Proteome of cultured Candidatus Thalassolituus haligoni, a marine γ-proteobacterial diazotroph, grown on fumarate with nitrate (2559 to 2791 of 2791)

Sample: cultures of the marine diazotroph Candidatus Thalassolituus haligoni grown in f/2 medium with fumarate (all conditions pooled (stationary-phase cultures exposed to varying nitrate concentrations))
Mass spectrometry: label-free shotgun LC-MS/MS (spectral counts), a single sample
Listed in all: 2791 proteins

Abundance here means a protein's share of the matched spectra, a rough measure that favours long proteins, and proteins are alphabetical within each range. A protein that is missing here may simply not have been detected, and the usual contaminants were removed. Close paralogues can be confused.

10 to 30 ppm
peg1011 UPF0225 protein YchJ
peg1049 Transcriptional regulator, GntR family domain / Aspartate aminotransferase (EC 2.6.1.1)
peg1059 hypothetical protein
peg1060 hypothetical protein
peg1065 Acetyltransferase, GNAT family
peg1075 Transcriptional regulator, AraC family
peg1097 Probable lipoprotein nlpC precursor
peg1100 Membrane protein, distant similarity to thiosulphate:quinone oxidoreductase DoxD
peg1102 Transporter
peg1136 hypothetical protein
peg1139 hypothetical protein
peg1146 hypothetical protein
peg1154 Type IV pilus biogenesis protein PilE
peg1190 Methyl-accepting chemotaxis protein I (serine chemoreceptor protein)
peg1200 Flagellar motor switch protein FliM
peg1225 hypothetical protein
peg1258 INTEGRAL MEMBRANE PROTEIN (Rhomboid family)
peg126 hypothetical protein
peg1278 hypothetical protein
peg129 Chloride channel protein EriC
peg1312 Transcriptional regulator, LysR family
peg133 probable iron binding protein from the HesB_IscA_SufA family
peg135 hypothetical protein
peg136 Anhydro-N-acetylmuramic acid kinase (EC 2.7.1.-)
peg139 hypothetical protein
peg1406 Phosphatidate cytidylyltransferase (EC 2.7.7.41)
peg1468 YaeQ protein
peg1475 FIG002577: Putative lipoprotein precursor
peg1479 Transcriptional regulator, AraC family
peg1488 Sulfate permease
peg1497 Predicted metal-dependent hydrolase
peg1525 Sensory box histidine kinase/response regulator
peg1573 Nitrous oxide reductase maturation protein NosR
peg1588 DJ-1/YajL/PfpI superfamily, includes chaperone protein YajL (former ThiJ), parkinsonism-associated protein DJ-1, peptidases PfpI, Hsp31
peg1617 hypothetical protein
peg1640 Sodium-dependent phosphate transporter
peg1696 FIG002343: hypothetical protein
peg1698 Thiol-disulfide isomerase and thioredoxins
peg1703 Multi antimicrobial extrusion protein (Na(+)/drug antiporter), MATE family of MDR efflux pumps
peg1717 hypothetical protein
peg1728 diguanylate cyclase (GGDEF domain) with PAS/PAC sensor
peg1736 Thiamin-phosphate pyrophosphorylase (EC 2.5.1.3)
peg1761 Fatty acid desaturase (EC 1.14.19.1)
peg1799 DNA-binding response regulator
peg1800 Sensory box histidine kinase/response regulator
peg1814 Biotin synthase-related enzyme
peg1826 Branched-chain amino acid transport ATP-binding protein LivG (TC 3.A.1.4.1)
peg1835 3-oxoacyl-[acyl-carrier protein] reductase (EC 1.1.1.100)
peg1842 L-lactate dehydrogenase (EC 1.1.2.3)
peg185 Sensory box sensor histidine kinase/response regulator
peg1869 Cold shock protein CspD
peg1873 Arginine-tRNA-protein transferase (EC 2.3.2.8)
peg1884 hypothetical protein
peg1917 hypothetical protein
peg1923 Glycerophosphoryl diester phosphodiesterase (EC 3.1.4.46)
peg1977 hypothetical protein
peg1994 FIG00933777: hypothetical protein
peg2014 hypothetical protein
peg2028 Amino acid transporter
peg2043 General secretion pathway protein I
peg2093 Hemin transport protein HmuS
peg2097 Transcriptional regulator, GntR family domain / Aspartate aminotransferase (EC 2.6.1.1)
peg2114 DNA polymerase III chi subunit (EC 2.7.7.7)
peg2129 Glutathione S-transferase (EC 2.5.1.18)
peg2137 hypothetical protein
peg2165 Hypothetical protein VC0266 (sugar utilization related?)
peg2169 hypothetical protein
peg2181 Glycosyltransferase-like 1
peg2185 Nitrogenase FeMo-cofactor carrier protein NifX
peg2191 hypothetical protein
peg2193 Proline dehydrogenase (EC 1.5.99.8) (Proline oxidase) / Delta-1-pyrroline-5-carboxylate dehydrogenase (EC 1.5.1.12)
peg2203 hypothetical protein
peg2211
peg2226 CRISPR-associated protein, Cas2
peg2227 CRISPR-associated protein Cas1
peg2301 Alpha-ribazole-5'-phosphate phosphatase (EC 3.1.3.73)
peg2325 hypothetical protein
peg2336 Possible gluconolactonase
peg2345 hypothetical protein
peg2353 Phosphonate ABC transporter permease protein phnE (TC 3.A.1.9.1)
peg239 D-amino acid dehydrogenase small subunit (EC 1.4.99.1)
peg2425 putative outermembrane protein
peg2449 Aminotransferase class-III (EC 2.6.1.40)
peg2467 prophage MuSo1, transcriptional regulator, Cro/CI family
peg2470 hypothetical protein
peg2481 Transcriptional regulator, AraC family
peg2527 FIG016425: Soluble lytic murein transglycosylase and related regulatory proteins (some contain LysM/invasin domains)
peg2528 Proton/glutamate symport protein @ Sodium/glutamate symport protein
peg2533 Oligopeptide transport system permease protein OppB (TC 3.A.1.5.1)
peg2536 FIG002343: hypothetical protein
peg2549 Glutamate Aspartate transport system permease protein GltK (TC 3.A.1.3.4)
peg2572 Glutaredoxin
peg2588 Ammonium transporter
peg2599 Protein yifE
peg2602 hypothetical protein
peg2605 diguanylate cyclase
peg264 uncharacterized conserved membrane protein
peg2700 Transcriptional regulator, TetR family
peg2702 hypothetical protein
peg2706 Metal-dependent hydrolase YbeY, involved in rRNA and/or ribosome maturation and assembly
peg2708 Apolipoprotein N-acyltransferase (EC 2.3.1.-) / Copper homeostasis protein CutE
peg2750 ABC transporter ATP-binding protein with unknown substrate
peg2754 Bona fide RidA/YjgF/TdcF/RutC subgroup
peg2766 Oxidoreductase FAD/NAD(P)-binding:Oxidoreductase FAD-binding region precursor
peg2778 major facilitator superfamily MFS_1
peg28 hypothetical protein
peg2802 Quorum-sensing regulator of virulence HapR
peg2809 Outer membrane lipoprotein SmpA, a component of the essential YaeT outer-membrane protein assembly complex
peg2855 polysaccharide biosynthesis protein
peg2872 RbmD, similar to Lipid A core - O-antigen ligase and related enzymes
peg2880 Outer membrane vitamin B12 receptor BtuB
peg2885 Leader peptidase (Prepilin peptidase) (EC 3.4.23.43) / N-methyltransferase (EC 2.1.1.-)
peg2958 Probable thiol oxidoreductase with 2 cytochrome c heme-binding sites
peg2962 hypothetical protein
peg2979 Transcriptional regulator, AraC family
peg3014 DNA polymerase II (EC 2.7.7.7)
peg3047 hypothetical protein
peg3092 TRAP dicarboxylate transporter, DctM subunit, unknown substrate 3
peg3093 TRAP dicarboxylate transporter, DctQ subunit, unknown substrate 3
peg3102 Transcriptional activator of 4-hydroxyphenylacetate 3-monooxygenase operon, XylS/AraC family
peg3113 hypothetical protein
peg3135 Bll7778 protein
peg3139 hypothetical protein
peg3193 Dna binding response regulator PrrA (RegA)
peg3206 probable membrane protein STY1534
peg3231 FOG: Ankyrin repeat
peg3234 hypothetical protein
peg3237 hypothetical protein
peg3268 Electron transport complex protein RnfB
peg327 Nucleoside ABC transporter, permease protein 1
peg3311 TonB-dependent receptor
peg3325 Probable Co/Zn/Cd efflux system membrane fusion protein
peg3326 Cobalt-zinc-cadmium resistance protein CzcA
peg3337
peg3376 hypothetical
peg3380 hypothetical protein
peg3403 NifM protein
peg3418 Nitrogenase FeMo-cofactor scaffold and assembly protein NifN
peg3425 Sodium-dependent transporter
peg3426 Methyltransferase (EC 2.1.1.-)
peg3431 hypothetical protein
peg3458 hypothetical protein
peg3463 Phosphate regulon transcriptional regulatory protein PhoB (SphR)
peg3468 Glutamine amidotransferase, class I
peg347 hypothetical protein
peg3493 NAD-dependent aldehyde dehydrogenases
peg3495 Two-component system response regulator OmpR
peg35 Potassium uptake protein TrkH
peg3510 Nickel responsive regulator NikR
peg3516 4-oxalocrotonate tautomerase (EC 5.3.2.-)
peg3548 Acyl-CoA dehydrogenase (EC 1.3.8.7)
peg3584 TRAP dicarboxylate transporter, DctQ subunit, unknown substrate 6
peg3590 Benzoate 1,2-dioxygenase beta subunit (EC 1.14.12.10)
peg3604 Formate hydrogenlyase transcriptional activator
peg361 Transcriptional activator of acetoin dehydrogenase operon AcoR
peg3626 Aliphatic amidase AmiE (EC 3.5.1.4)
peg3637 Sarcosine oxidase beta subunit (EC 1.5.3.1)
peg3647 Electron transfer flavoprotein-ubiquinone oxidoreductase (EC 1.5.5.1)
peg3654 FIG002188: hypothetical protein
peg3659 Crotonobetaine carnitine-CoA ligase (EC 6.3.2.-)
peg3665 Amidase
peg3669 Flavodoxin reductases (ferredoxin-NADPH reductases) family 1
peg3672 Sarcosine oxidase alpha subunit (EC 1.5.3.1)
peg3676 diguanylate cyclase/phosphodiesterase (GGDEF & EAL domains) with PAS/PAC sensor(s)
peg3718 Fe2+-dicitrate sensor, membrane component
peg3724 Glutathione S-transferase (EC 2.5.1.18)
peg3757 hypothetical protein
peg3765 hypothetical protein
peg3781 Putative sulfate permease
peg3832 Isochorismatase (EC 3.3.2.1)
peg3848 CTP:molybdopterin cytidylyltransferase
peg3872 Choline kinase (EC 2.7.1.32)
peg3889 possible phthalate dioxygenase
peg390 Integral membrane protein
peg3924 TonB-dependent receptor
peg3933 partition protein
peg3967 Z-ring-associated protein ZapA
peg3993 Alginate biosynthesis protein AlgZ/FimS
peg416 TRAP dicarboxylate transporter, DctM subunit, unknown substrate 3
peg426 TRAP-type C4-dicarboxylate transport system, large permease component
peg451 Benzoate transport, extracellular ligand-binding receptor
peg460 Phenylacetic acid degradation protein PaaY
peg468 Phenylacetate-CoA oxygenase, PaaG subunit
peg469 Phenylacetate-CoA oxygenase, PaaH subunit
peg488 FIG005548: transport protein
peg509 Ortho-halobenzoate 1,2-dioxygenase alpha-ISP protein OhbB
peg511 LysR-family transcriptional regulator
peg519 Transcriptional regulator, AraC family
peg53 Alkaline phosphatase (EC 3.1.3.1)
peg542 Dihydrolipoamide acetyltransferase component (E2) of acetoin dehydrogenase complex (EC 2.3.1.-)
peg544 Pigment protein
peg55 hypothetical protein
peg567 ABC-type antimicrobial peptide transport system, ATPase component
peg577 Aromatic-ring-hydroxylating dioxygenase, beta subunit
peg58 Fibronectin type III domain protein
peg592 hypothetical protein
peg606 putative membrane protein
peg609 4-oxalocrotonate tautomerase (EC 5.3.2.-)
peg614 Prevent host death protein, Phd antitoxin # A
peg64 Possible restriction endonuclease
peg642 Cytochrome c-type biogenesis protein ResA
peg657 Phosphodiesterase/alkaline phosphatase D
peg665 FIG002188: hypothetical protein
peg695 Aliphatic amidase AmiE (EC 3.5.1.4)
peg707 Transmembrane transport protein
peg751 hypothetical protein
peg770 L-lactate dehydrogenase (EC 1.1.2.3)
peg804 DNA-binding response regulator, LuxR family
peg805 two-component sensor histidine kinase
peg826 ParE toxin protein
peg837 TRAP-type C4-dicarboxylate transport system, small permease component
peg844 Cytochrome d ubiquinol oxidase subunit II (EC 1.10.3.-)
peg846 putative membrane protein
peg859 hypothetical protein
peg88 Putative cytoplasmic protein
peg916 hypothetical protein
peg923 Phosphoserine phosphatase (EC 3.1.3.3)
peg967 hypothetical protein
peg978 DNA polymerase IV (EC 2.7.7.7)
peg996 hypothetical protein

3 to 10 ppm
peg1070 Penicillin-insensitive transglycosylase (EC 2.4.2.-) & transpeptidase PBP-1C
peg1130 Uncharacterized flavoprotein
peg1256 Auxin Efflux Carrier
peg1284 FIG160596: Signaling protein with membrane-bound sensor domain and GGDEF domain
peg1590 Transcriptional regulator, AraC family
peg1634 Flagellar protein FlgJ [peptidoglycan hydrolase] (EC 3.2.1.-)
peg1952 Integrase-like protein
peg2399 Predicted hydrolase or acyltransferase PA1621
peg3209 hypothetical protein
peg3955 Protein of unknown function DUF81
peg533 Fe-S-cluster-containing hydrogenase components 1
peg619 Probable two-component response regulator
peg794 RNA polymerase sigma factor RpoS